## Poly(A)-specific ribonuclease (CNOT6) in Gallus gallus

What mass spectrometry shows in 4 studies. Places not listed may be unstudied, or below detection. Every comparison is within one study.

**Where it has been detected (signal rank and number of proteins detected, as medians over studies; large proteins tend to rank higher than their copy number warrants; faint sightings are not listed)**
- DT40 cells  no. 2900 of 5100 (2 studies, 2800 to 3100)
- brain  no. 3400 of 6300 (1 study)
- chondrogenic micromass culture  no. 3400 of 5900 (1 study)

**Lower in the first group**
- day 15 vs day 1 of chondrogenic culture — chondrogenic micromass cultures from chicken embryonic limb bud chondroprogenitor cells — 1.5× (n=3)